Mus musculus Translin (Tsn) (entries 1 to 207 of 414)

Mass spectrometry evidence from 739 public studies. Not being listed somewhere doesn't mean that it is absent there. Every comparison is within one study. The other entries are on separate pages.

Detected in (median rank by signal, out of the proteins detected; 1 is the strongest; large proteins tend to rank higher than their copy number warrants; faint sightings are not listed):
* cortical cultures (Mus musculus with Human alphaherpesvirus 1) | no. 250 of 4100 (1 study)
* round spermatids | no. 320 of 6100 (2 studies, 260 to 390)
* nucleus pulposus | no. 280 of 4300 (1 study)
* spermatocytes | no. 360 of 7000 (1 study)
* cortico-hippocampal neurons | no. 330 of 3800 (1 study)
* primary neurons | no. 520 of 9200 (1 study)
* midbrain | no. 390 of 5100 (1 study)
* marginal zone B cells | no. 470 of 4900 (1 study)
* splenic marginal zone B cells | no. 480 of 4900 (1 study)
* neuroblastoma tumor | no. 670 of 8200 (2 studies, 590 to 740)
* embryonic cerebral cortex | no. 580 of 6200 (2 studies, 190 to 960)
* forebrain excitatory neurons | no. 500 of 4700 (1 study)
* Hepa 1-6 cells | no. 590 of 6100 (2 studies, 490 to 690)
* spermatogonia | no. 590 of 5900 (2 studies, 440 to 730)
* testis | no. 540 of 4800 (10 studies, middle half 450 to 850)
* spleen B cells | no. 610 of 5900 (2 studies, 480 to 740)
* peritoneal macrophages | no. 660 of 6800 (1 study)
* B cells | no. 620 of 6000 (3 studies, 250 to 2000)
* immortalized bone marrow-derived macrophages | no. 570 of 5100 (3 studies, 340 to 1400)
* neural retina | no. 640 of 6200 (2 studies, 340 to 930)
* Ba/F3 cells | no. 580 of 4900 (3 studies, 420 to 620)
* E0771 cells | no. 640 of 6000 (1 study)
* Hoxb8 progenitor cells | no. 570 of 4800 (1 study)
* rod photoreceptors | no. 270 of 1100 (1 study)
* spinal cord stem cell cultures | no. 590 of 4900 (1 study)
* activated B cells | no. 750 of 7800 (2 studies, 720 to 780)
* cone photoreceptors | no. 280 of 1100 (1 study)
* thymus | no. 760 of 7800 (3 studies, 730 to 760)
* pancreatic epithelial cells | no. 630 of 5400 (1 study)
* MutuDC cells | no. 700 of 6400 (1 study)
* C2C12 cells | no. 680 of 6100 (2 studies, 650 to 720)
* dentate gyrus granule cell layer | no. 540 of 3700 (1 study)
* bone marrow inflammatory monocytes | no. 730 of 6700 (1 study)
* retina | no. 560 of 3800 (14 studies, middle half 380 to 890)
* cultured microglia | no. 770 of 7000 (1 study)
* cortical cultures | no. 480 of 2700 (2 studies, 270 to 680)
* Hoxb8-FL cells | no. 480 of 2600 (1 study)
* CD4+ T cells | no. 740 of 6100 (9 studies, middle half 450 to 760)
* germinal vesicle oocytes | no. 580 of 3800 (2 studies)
* glomeruli | no. 950 of 9700 (1 study)
* forebrain | no. 840 of 7600 (1 study)
* head | no. 740 of 5800 (1 study)
* LM3 cells | no. 740 of 5800 (1 study)
* BV-2 cells | no. 760 of 6000 (5 studies, 370 to 950)
* activated T cells | no. 470 of 2300 (1 study)
* small cell lung cancer cells | no. 750 of 5700 (1 study)
* pericytes | no. 700 of 5000 (1 study)
* C2C12 myoblasts | no. 410 of 1700 (1 study)
* calvarial osteoblasts | no. 710 of 4800 (1 study)
* neural progenitor cells | no. 500 of 2400 (3 studies, 380 to 1300)
* oocytes and preimplantation embryos | no. 530 of 2600 (1 study)
* mini-oocytes | no. 810 of 6000 (1 study)
* AML cells | no. 780 of 5600 (1 study)
* large intestine | no. 900 of 7300 (1 study)
* NIH-3T3 cells | no. 690 of 4300 (7 studies, 460 to 1600)
* gonadal adipose tissue | no. 850 of 6400 (1 study)
* inhibitory forebrain neurons | no. 650 of 3800 (1 study)
* small intestine | no. 820 of 6000 (2 studies, 480 to 1200)
* lens | no. 590 of 3100 (2 studies, 590 to 600)
* pre-B cells | no. 590 of 3000 (2 studies, 520 to 650)
* T cells | no. 770 of 5100 (4 studies, 500 to 1200)
* splenic red pulp macrophages | no. 870 of 6400 (1 study)
* iKras PDAC cells | no. 790 of 5100 (1 study)
* peritoneal mast cells | no. 760 of 4700 (1 study)
* blood progenitor cells | no. 1000 of 8300 (1 study)
* lung adenocarcinoma cells | no. 850 of 5500 (1 study)
* distal colon | no. 890 of 6000 (1 study)
* RAW264.7 cells (Mus musculus with Streptococcus suis) | no. 620 of 2800 (1 study)
* bone marrow | no. 600 of 2600 (5 studies, 470 to 1100)
* activated CD4+ T cells | no. 800 of 4600 (2 studies, 660 to 920)
* ileum | no. 730 of 3800 (2 studies, 490 to 970)
* alveolar macrophages | no. 750 of 4000 (1 study)
* microglia | no. 900 of 5600 (10 studies, middle half 760 to 1000)
* mast cells | no. 980 of 6600 (1 study)
* spleen | no. 950 of 6100 (13 studies, middle half 620 to 1200)
* pancreatic cancer organoids | no. 870 of 5100 (1 study)
* bone marrow pro/pre-B cells | no. 790 of 4200 (1 study)
* hematopoietic progenitor cells | no. 1000 of 6600 (1 study)
* proximal colon | no. 950 of 5900 (1 study)
* natural killer cells | no. 830 of 4600 (2 studies, 420 to 1200)
* cardiac outflow tract | no. 980 of 6200 (1 study)
* T-cell blasts | no. 800 of 4100 (1 study)
* Hoxb8-derived macrophages | no. 890 of 5100 (2 studies, 600 to 1200)
* AML12 cells | no. 800 of 4100 (3 studies, 580 to 950)
* CD8+ T cells | no. 1000 of 6500 (15 studies, middle half 680 to 1100)
* preCFU-E bone marrow progenitors | no. 840 of 4400 (1 study)
* reticulocytes | no. 570 of 2000 (1 study)
* cultured hippocampal neurons | no. 860 of 4400 (1 study)
* preMegE bone marrow progenitors | no. 840 of 4200 (1 study)
* neural stem cells | no. 830 of 4000 (3 studies, 710 to 860)
* NCU10K cells | no. 790 of 3600 (1 study)
* pancreatic islets | no. 1000 of 5900 (5 studies, 740 to 2100)
* spleen T cells | no. 760 of 3300 (1 study)
* 3T3-L1 adipocytes | no. 730 of 3000 (1 study)
* spinal cord macrophages | no. 1200 of 8400 (1 study)
* cytotoxic T cells | no. 1100 of 6600 (5 studies, 750 to 1300)
* lung tumor | no. 970 of 5000 (2 studies, 560 to 1400)
* MIN6 cells | no. 1100 of 5600 (2 studies, 630 to 1500)
* neocortex | no. 1000 of 5100 (1 study)
* Hoxb8-derived neutrophils | no. 890 of 3900 (1 study)
* naive CD8+ T cells | no. 980 of 4700 (2 studies, 950 to 1000)
* metaphase II oocytes | no. 580 of 1600 (1 study)
* 1-cell embryo | no. 650 of 2000 (2 studies, 640 to 660)
* posterior presomitic mesoderm | no. 1300 of 7400 (1 study)
* splenic CD4+ T cells | no. 600 of 1700 (1 study)
* 2-cell embryo | no. 640 of 1800 (2 studies, 580 to 690)
* peripheral nerve | no. 810 of 2900 (1 study)
* mIMCD-3 cells | no. 1100 of 5100 (2 studies, 910 to 1200)
* hypothalamus | no. 940 of 3900 (9 studies, middle half 760 to 1100)
* mammary tumor cells | no. 790 of 2800 (2 studies, 600 to 980)
* preosteoclasts | no. 1100 of 5600 (1 study)
* brainstem | no. 1100 of 5000 (2 studies, 1000 to 1200)
* anterior presomitic mesoderm | no. 1300 of 7500 (1 study)
* podocytes | no. 1100 of 5500 (2 studies, 1000 to 1300)
* flexor digitorum brevis muscle | no. 620 of 1700 (1 study)
* activated splenocytes | no. 1100 of 5000 (1 study)
* reprogrammed hepatocytes | no. 950 of 3800 (1 study)
* blastocyst | no. 1000 of 4300 (4 studies, 790 to 2300)
* superior mesenteric artery | no. 760 of 2400 (1 study)
* oocytes | no. 920 of 3600 (5 studies, 820 to 1100)
* forepaw | no. 930 of 3500 (1 study)
* ovary | no. 1300 of 6900 (2 studies, 1200 to 1500)
* hippocampal CA pyramidal cell layer | no. 970 of 3800 (1 study)
* pancreas | no. 1300 of 7000 (3 studies, 1200 to 1300)
* cortical neurons (Mus musculus with West Nile virus) | no. 1100 of 4800 (1 study)
* glomerulus | no. 1000 of 4200 (3 studies, 1000 to 1400)
* mesangial cells | no. 940 of 3500 (1 study)
* 4-cell embryo | no. 730 of 2000 (3 studies, 620 to 1800)
* gastruloids | no. 1100 of 5000 (1 study)
* aorta | no. 1000 of 4000 (4 studies, 500 to 1100)
* immortalized macrophages | no. 1100 of 4900 (1 study)
* forearm bone | no. 1300 of 6400 (1 study)
* peritoneal exudate cells | no. 1100 of 4700 (1 study)
* synovial fluid | no. 720 of 2000 (1 study)
* somites | no. 1400 of 7500 (1 study)
* embryonic fibroblasts | no. 1200 of 5000 (25 studies, middle half 1100 to 1300)
* bEnd.3 cells | no. 1200 of 5300 (2 studies, 990 to 1400)
* liver sinusoidal endothelial cells | no. 1300 of 6500 (1 study)
* fibroblasts | no. 1300 of 6400 (2 studies)
* back skin | no. 990 of 3600 (1 study)
* CLU177 cells | no. 1100 of 4100 (1 study)
* cerebellum | no. 1100 of 4500 (10 studies, middle half 780 to 1500)
* paw skin | no. 1400 of 6900 (2 studies, 930 to 1800)
* tenocytes | no. 1300 of 6200 (1 study)
* cortical neurons | no. 1200 of 4900 (9 studies, middle half 740 to 1700)
* brain | no. 1200 of 5000 (42 studies, middle half 910 to 1600)
* lung | no. 1300 of 5700 (18 studies, middle half 1000 to 1600)
* dorsal root ganglion | no. 1500 of 7900 (3 studies, 920 to 2000)
* spinal cord neural stem cells | no. 1200 of 5400 (1 study)
* tail tendon | no. 830 of 2300 (1 study)
* lens fiber cells | no. 820 of 2300 (1 study)
* pancreatic cancer cells | no. 1400 of 7100 (1 study)
* mixed forebrain culture | no. 990 of 3300 (1 study)
* CT26 cells | no. 790 of 2100 (1 study)
* pelvis | no. 1300 of 6100 (1 study)
* cerebral cortex | no. 1200 of 4500 (15 studies, middle half 1000 to 1400)
* bone marrow-derived macrophages | no. 1100 of 4300 (12 studies, middle half 870 to 1300)
* femur | no. 1400 of 6200 (1 study)
* skin fibroblasts | no. 1300 of 5400 (1 study)
* suprachiasmatic nucleus | no. 690 of 1500 (1 study)
* hippocampal slice culture | no. 750 of 1800 (1 study)
* hepatoma cells | no. 1700 of 8600 (1 study)
* dorsal root ganglion macrophages | no. 780 of 1900 (1 study)
* muscle stem cells | no. 1400 of 5900 (2 studies, 900 to 1900)
* γδT17 cells | no. 1400 of 6100 (1 study)
* leukemia stem cells | no. 1400 of 6100 (2 studies, 1000 to 1800)
* J774A.1 cells | no. 1400 of 5900 (1 study)
* calvaria | no. 1200 of 4600 (1 study)
* adipose tissue | no. 1500 of 6500 (1 study)
* RAW264.7 cells | no. 1400 of 5300 (3 studies, 1100 to 1600)
* sciatic nerve | no. 1400 of 5500 (6 studies, 770 to 1700)
* prostate | no. 1000 of 3100 (2 studies, 1000 to 1100)
* subcutaneous white adipose tissue | no. 1500 of 6100 (3 studies, 930 to 2300)
* intestinal organoids | no. 1300 of 4600 (3 studies, 1100 to 1600)
* 8-cell embryo | no. 820 of 1900 (4 studies, 570 to 1900)
* corpus callosum | no. 1300 of 5100 (2 studies, 1200 to 1500)
* embryonic stem cells | no. 1300 of 5000 (25 studies, middle half 960 to 1900)
* BMA3.1A7 cells | no. 1400 of 5500 (1 study)
* cortex | no. 1100 of 3400 (4 studies, 560 to 1500)
* retinal progenitor cells | no. 1300 of 4700 (1 study)
* epididymal white adipose tissue | no. 1300 of 4800 (5 studies, 600 to 1500)
* gastric epithelial cells | no. 1300 of 4400 (1 study)
* full-grown oocytes | no. 1100 of 3200 (2 studies, 750 to 1400)
* MII oocytes | no. 1400 of 5200 (3 studies, 690 to 1700)
* naive CD4+ T cells | no. 1100 of 3500 (4 studies, 590 to 2100)
* Neuro-2a cells | no. 1400 of 5200 (4 studies, 380 to 2300)
* hippocampus | no. 1300 of 4300 (39 studies, middle half 1000 to 1600)
* stomach | no. 1700 of 7700 (3 studies, 1000 to 2100)
* blood basophils | no. 1200 of 3700 (1 study)
* blood plasma | no. 970 of 2400 (1 study)
* brain endothelial cells | no. 1300 of 4300 (5 studies, 580 to 1700)
* striatum | no. 1500 of 5400 (8 studies, middle half 1100 to 1800)
* thalamus | no. 1400 of 5200 (2 studies, 880 to 2000)
* extensor digitorum longus muscle | no. 1200 of 3400 (2 studies, 840 to 1500)
* subcutaneous adipose tissue | no. 1600 of 6200 (2 studies, 1300 to 1900)
* Pfa1 cells | no. 1300 of 4100 (1 study)
* skin | no. 1100 of 2700 (3 studies, 860 to 1700)
* C2C12 myotubes | no. 1300 of 3700 (4 studies, 510 to 2100)
* ventral mesencephalon | no. 790 of 1500 (1 study)
* colon (Mus musculus with Citrobacter rodentium) | no. 1400 of 4700 (1 study)
* LLC cells | no. 1600 of 5500 (1 study)
* hematopoietic stem cells | no. 830 of 1500 (3 studies, 690 to 3400)
* lung tumor-derived cells | no. 960 of 2000 (1 study)
* soleus muscle | no. 1400 of 4200 (7 studies, 840 to 1900)
* circle of Willis | no. 1300 of 4000 (1 study)
* astrocytes | no. 1800 of 6800 (2 studies, 1400 to 2100)
* colon | no. 1300 of 3700 (10 studies, middle half 1200 to 1500)